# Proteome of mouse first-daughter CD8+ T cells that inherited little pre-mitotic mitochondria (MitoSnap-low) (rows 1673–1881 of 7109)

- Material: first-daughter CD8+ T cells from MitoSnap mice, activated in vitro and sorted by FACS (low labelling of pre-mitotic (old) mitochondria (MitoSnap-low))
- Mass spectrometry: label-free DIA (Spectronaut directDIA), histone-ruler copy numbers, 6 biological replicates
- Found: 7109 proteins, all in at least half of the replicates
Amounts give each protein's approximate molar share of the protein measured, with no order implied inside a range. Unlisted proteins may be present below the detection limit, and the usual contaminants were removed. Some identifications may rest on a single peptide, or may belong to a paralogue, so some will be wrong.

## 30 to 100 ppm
gene	protein name
Acad9	Complex I assembly factor ACAD9, mitochondrial
Acap1	Arf-GAP with coiled-coil, ANK repeat and PH domain-containing protein 1
Acot13	Acyl-coenzyme A thioesterase 13
Acot8	Acyl-coenzyme A thioesterase 8
Agfg1	Arf-GAP domain and FG repeat-containing protein 1
Alkbh5	RNA demethylase ALKBH5
Anxa4	Annexin A4
Ap1g1	AP-1 complex subunit gamma-1
Ap1s1	AP-1 complex subunit sigma-1A
Apbb1ip	Amyloid beta A4 precursor protein-binding family B member 1-interacting protein
Apmap	Adipocyte plasma membrane-associated protein
Apoo	MICOS complex subunit Mic26
Arfgap2	ADP-ribosylation factor GTPase-activating protein 2
Armc6	Armadillo repeat-containing protein 6
Asf1b	Histone chaperone ASF1B
Atp6v0d1	V-type proton ATPase subunit d 1
Aurkb	Aurora kinase B
Bacc1	BPTF-associated chromatin complex component 1
Baz1b	Tyrosine-protein kinase BAZ1B
Bin1	Myc box-dependent-interacting protein 1
Brk1	Protein BRICK1
Cab39l	Calcium-binding protein 39-like
Cblb	E3 ubiquitin-protein ligase CBL-B
Cbx1	Chromobox protein homolog 1
Ccdc12	Coiled-coil domain-containing protein 12
Cd27	CD27 antigen
Cd47	Leukocyte surface antigen CD47
Cd69	Early activation antigen CD69
Cdc123	Translation initiation factor eIF2 assembly protein
Cdca8	Borealin
Cdk11b	Cyclin-dependent kinase 11B
Cep97	Centrosomal protein of 97 kDa
Cfdp1	Craniofacial development protein 1
Chchd4	Mitochondrial intermembrane space import and assembly protein 40
Chlsn	Cholesin
Ckb	Creatine kinase B-type
Cmss1	Protein CMSS1
Cnih4	Protein cornichon homolog 4
Cops7a	COP9 signalosome complex subunit 7a
Cpsf3	Cleavage and polyadenylation specificity factor subunit 3
Cpsf4	Cleavage and polyadenylation specificity factor subunit 4
Creb1	Cyclic AMP-responsive element-binding protein 1
Cstf3	Cleavage stimulation factor subunit 3
Cul2	Cullin-2
Cul3	Cullin-3
Cybc1	Cytochrome b-245 chaperone 1
Dcun1d5	DCN1-like protein 5
Ddx52	Probable ATP-dependent RNA helicase DDX52
Ddx56	Probable ATP-dependent RNA helicase DDX56
Dhrs7b	Dehydrogenase/reductase SDR family member 7B
Dnajb6	DnaJ homolog subfamily B member 6
Dnajc3	DnaJ homolog subfamily C member 3
Dnpep	Aspartyl aminopeptidase
Dock8	Dedicator of cytokinesis protein 8
Drap1	Dr1-associated corepressor
Dtymk	Thymidylate kinase
Ebp	3-beta-hydroxysteroid-Delta(8),Delta(7)-isomerase
Eci1	Enoyl-CoA delta isomerase 1, mitochondrial
Elp1	Elongator complex protein 1
Elp3	Elongator complex protein 3
Emb	Embigin
Emc7	Endoplasmic reticulum membrane protein complex subunit 7
Emc8	ER membrane protein complex subunit 8
Exosc9	Exosome complex component RRP45
Fam136a	Protein FAM136A
Fkbp8	Peptidyl-prolyl cis-trans isomerase FKBP8
Fnbp1	Formin-binding protein 1
Foxk1	Forkhead box protein K1
Fsaf1	40S small subunit processome assembly factor 1
Gapvd1	GTPase-activating protein and VPS9 domain-containing protein 1
Gatd3	Glutamine amidotransferase-like class 1 domain-containing protein 3, mitochondrial
Gemin5	Gem-associated protein 5
Gfpt1	Glutamine--fructose-6-phosphate aminotransferase [isomerizing] 1
Ggct	Gamma-glutamylcyclotransferase
Gins2	DNA replication complex GINS protein PSF2
Gmfg	Glia maturation factor gamma
Grhpr	Glyoxylate reductase/hydroxypyruvate reductase
Grk2	Beta-adrenergic receptor kinase 1
Gzma	Granzyme A
Hcfc1	Host cell factor 1
Heatr3	HEAT repeat-containing protein 3
Hexim1	Protein HEXIM1
Hibadh	3-hydroxyisobutyrate dehydrogenase, mitochondrial
Hmbs	Porphobilinogen deaminase
Hnrnpul1	Heterogeneous nuclear ribonucleoprotein U-like protein 1
Hpcal1	Hippocalcin-like protein 1
Hsd17b4	Peroxisomal multifunctional enzyme type 2
Ilk	Scaffold protein ILK
Inpp5d	Phosphatidylinositol 3,4,5-trisphosphate 5-phosphatase 1
Isoc1	Isochorismatase domain-containing protein 1
Kgd4	Alpha-ketoglutarate dehydrogenase component 4
Kif5b	Kinesin-1 heavy chain
Kmt5c	Histone-lysine N-methyltransferase KMT5C
Lactb2	Endoribonuclease LACTB2
Las1l	Ribosomal biogenesis protein LAS1L
Lat	Linker for activation of T-cells family member 1
Mapk14	Mitogen-activated protein kinase 14
Marcksl1	MARCKS-related protein
Mbnl2	Muscleblind-like protein 2
Mien1	Migration and invasion enhancer 1
Mrpl13	Large ribosomal subunit protein uL13m
Mrpl15	Large ribosomal subunit protein uL15m
Mrpl21	Large ribosomal subunit protein bL21m
Mrpl23	Large ribosomal subunit protein uL23m
Mrpl45	Large ribosomal subunit protein mL45
Mrps6	Small ribosomal subunit protein bS6m
Myo15a	Unconventional myosin-XV
Ndrg3	Protein NDRG3
Ndufa12	NADH dehydrogenase [ubiquinone] 1 alpha subcomplex subunit 12
Ndufb3	NADH dehydrogenase [ubiquinone] 1 beta subcomplex subunit 3
Ndufc2	NADH dehydrogenase [ubiquinone] 1 subunit C2
Nek7	Serine/threonine-protein kinase Nek7
Nfu1	NFU1 iron-sulfur cluster scaffold homolog, mitochondrial
Nol6	Nucleolar protein 6
Nosip	Nitric oxide synthase-interacting protein
Npepl1	Probable aminopeptidase NPEPL1
Nploc4	Nuclear protein localization protein 4 homolog
Nsdhl	Sterol-4-alpha-carboxylate 3-dehydrogenase, decarboxylating
Nt5c3a	Cytosolic 5'-nucleotidase 3A
Nudcd3	NudC domain-containing protein 3
Nup160	Nuclear pore complex protein Nup160
Nup54	Nuclear pore complex protein Nup54
Nvl	Nuclear valosin-containing protein-like
Osgep	tRNA N6-adenosine threonylcarbamoyltransferase
Ostc	Oligosaccharyltransferase complex subunit OSTC
P01851	T-cell receptor beta-2 chain C region
Pafah1b3	Platelet-activating factor acetylhydrolase IB subunit alpha1
Pam16	Mitochondrial import inner membrane translocase subunit TIM16
Pdxk	Pyridoxal kinase
Pelp1	Proline-, glutamic acid- and leucine-rich protein 1
Pithd1	PITH domain-containing protein 1
Pmpca	Mitochondrial-processing peptidase subunit alpha
Polr1f	DNA-directed RNA polymerase I subunit RPA43
Por	NADPH--cytochrome P450 reductase
Ppp6r1	Serine/threonine-protein phosphatase 6 regulatory subunit 1
Prkacb	cAMP-dependent protein kinase catalytic subunit beta
Prl7c1	Prolactin-7C1
Prpf40a	Pre-mRNA-processing factor 40 homolog A
Prxl2a	Peroxiredoxin-like 2A
Psmf1	Proteasome inhibitor PI31 subunit
Psmg2	Proteasome assembly chaperone 2
Pstpip1	Proline-serine-threonine phosphatase-interacting protein 1
Ptms	Parathymosin
Ptpn2	Tyrosine-protein phosphatase non-receptor type 2
Pwp2	Periodic tryptophan protein 2 homolog
Pyhin1	Pyrin and HIN domain-containing protein 1
Rabif	Guanine nucleotide exchange factor MSS4
Rap1gds1	Rap1 GTPase-GDP dissociation stimulator 1
Rap2c	Ras-related protein Rap-2c
Rasal3	RAS protein activator like-3
Rbm22	Pre-mRNA-splicing factor RBM22
Rbm28	RNA-binding protein 28
Rbm7	RNA-binding protein 7
Rbmxl1	RNA binding motif protein, X-linked-like-1
Rela	Transcription factor p65
Rpap3	RNA polymerase II-associated protein 3
Rpia	Ribose-5-phosphate isomerase
Rrbp1	Ribosome-binding protein 1
RtcA	RNA 3'-terminal phosphate cyclase
Scfd1	Sec1 family domain-containing protein 1
Sh2d2a	SH2 domain-containing protein 2A
Sh3gl1	Endophilin-A2
Smarca1	SWI/SNF-related matrix-associated actin-dependent regulator of chromatin subfamily A member 1
Smarce1	SWI/SNF-related matrix-associated actin-dependent regulator of chromatin subfamily E member 1
Snx6	Sorting nexin-6
Sptan1	Spectrin alpha chain, non-erythrocytic 1
Sptbn1	Spectrin beta chain, non-erythrocytic 1
Srp19	Signal recognition particle 19 kDa protein
Stat5a	Signal transducer and activator of transcription 5A
Stk3	Serine/threonine-protein kinase 3
Surf6	Surfeit locus protein 6
Sympk	Symplekin
Synj2bp	Synaptojanin-2-binding protein
Tbc1d17	TBC1 domain family member 17
Tbce	Tubulin-specific chaperone E
Tex30	Testis-expressed protein 30
Tfam	Transcription factor A, mitochondrial
Them6	Protein THEM6
Thoc3	THO complex subunit 3
Thoc6	THO complex subunit 6 homolog
Thumpd3	tRNA (guanine(6)-N(2))-methyltransferase THUMP3
Tia1	Cytotoxic granule associated RNA binding protein TIA1
Timm10	Mitochondrial import inner membrane translocase subunit Tim10
Tm9sf3	Transmembrane 9 superfamily member 3
Tmem109	Voltage-gated monoatomic cation channel TMEM109
Tmx3	Protein disulfide-isomerase TMX3
Tor1aip1	Torsin-1A-interacting protein 1
Trir	Telomerase RNA component interacting RNase
Tsfm	Elongation factor Ts, mitochondrial
Tsr2	Pre-rRNA-processing protein TSR2 homolog
Ttc1	Tetratricopeptide repeat protein 1
Txlna	Alpha-taxilin
Txndc5	Thioredoxin domain-containing protein 5
Txnl4a	Thioredoxin-like protein 4A
U2surp	U2 snRNP-associated SURP motif-containing protein
Uck2	Uridine-cytidine kinase 2
Unc119b	Protein unc-119 homolog B
Uso1	General vesicular transport factor p115
Vps26a	Vacuolar protein sorting-associated protein 26A
Vps26b	Vacuolar protein sorting-associated protein 26B
Vta1	Vacuolar protein sorting-associated protein VTA1 homolog
Wdr55	WD repeat-containing protein 55
Xab2	Pre-mRNA-splicing factor SYF1
Xpnpep1	Xaa-Pro aminopeptidase 1
Xpo5	Exportin-5
Zbtb8os	Protein archease
Zcchc8	Zinc finger CCHC domain-containing protein 8
Znf622	Cytoplasmic 60S subunit biogenesis factor ZNF622
Zzef1	Zinc finger ZZ-type and EF-hand domain-containing protein 1